== Chlorocebus sabaeus A0A0D9S3J0 (Tim44 domain-containing protein) ==

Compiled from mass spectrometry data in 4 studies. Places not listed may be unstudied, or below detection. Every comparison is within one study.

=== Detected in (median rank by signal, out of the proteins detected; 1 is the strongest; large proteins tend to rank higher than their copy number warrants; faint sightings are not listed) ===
• COS-7 cells; rank 980 of 7900 (1 study)
• Vero E6 cells (Chlorocebus sabaeus with Severe acute respiratory syndrome coronavirus 2); rank 2400 of 4400 (3 studies, 1900 to 3500)
• Vero E6 cells; rank 3100 of 5100 (2 studies, 2700 to 3600)